**BBP1, Spindle pole component BBP1 in Saccharomyces cerevisiae**

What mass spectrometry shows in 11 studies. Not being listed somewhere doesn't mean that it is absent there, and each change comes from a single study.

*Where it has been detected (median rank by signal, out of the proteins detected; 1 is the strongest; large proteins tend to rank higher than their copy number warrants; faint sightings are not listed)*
• cultured cells: #2000 of 4000 (6 studies, 1400 to 2700)

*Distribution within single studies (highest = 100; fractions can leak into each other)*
• fractions of cultured cells: ER membranes, Rtn1 immunoisolation 100, carbonate-washed membranes 47, crude membranes 26, whole 19
• fractions of cultured cells: 6,000 g pellet 100, 3,000 g pellet 16, cytosol 15, 12,000 g pellet 5, down to 1,000 g pellet 5

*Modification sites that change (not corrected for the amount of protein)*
• S112 phosphorylation (Q12365): 8 days of starvation vs exponential growth, both untreated — Saccharomyces cerevisiae cells grown in SD medium — 2.7-fold higher (n=3)
• S112 phosphorylation (Q12365): starvation vs exponential growth — Saccharomyces cerevisiae BY4741 cells — 1.8-fold higher (n=2)
• S194 phosphorylation (Q12365): nitrogen starvation vs exponential growth, wild type — Saccharomyces cerevisiae wild-type cells grown in synthetic dextrose complete medium — 1.5-fold lower (n=6)
• S194 phosphorylation (Q12365): starvation vs exponential growth — Saccharomyces cerevisiae BY4741 cells — 3.8-fold lower (n=2)
• S61 phosphorylation (Q12365): nitrogen starvation vs exponential growth, wild type — Saccharomyces cerevisiae wild-type cells grown in synthetic dextrose complete medium — 4.4-fold higher (n=6)
• S73 phosphorylation (Q12365): 8 days of starvation vs exponential growth, both untreated — Saccharomyces cerevisiae cells grown in SD medium — 4-fold lower (n=3)
• T80 phosphorylation (Q12365): nitrogen starvation vs exponential growth, wild type — Saccharomyces cerevisiae wild-type cells grown in synthetic dextrose complete medium — 2.1-fold lower (n=6)